2,3-bisphosphoglycerate-independent phosphoglycerate mutase (gpmI), Yersinia pestis

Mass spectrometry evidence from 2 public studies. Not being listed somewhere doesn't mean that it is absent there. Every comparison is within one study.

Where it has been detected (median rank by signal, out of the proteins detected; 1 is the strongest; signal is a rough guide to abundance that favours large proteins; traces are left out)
cultured cells; #350 of 1600 (1 study)
flea proventriculus (Yersinia pestis with Xenopsylla cheopis); #450 of 1300 (1 study)

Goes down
Yersinia pestis KIM10+ grown in LB broth at 21 °C to mid-exponential phase | hdfR deletion vs wild type, grown at 21 °C | 1.6x (n=5)
Yersinia pestis KIM10+ grown in LB broth at 37 °C to mid-exponential phase | hdfR deletion vs wild type, grown at 37 °C | 3x (n=5)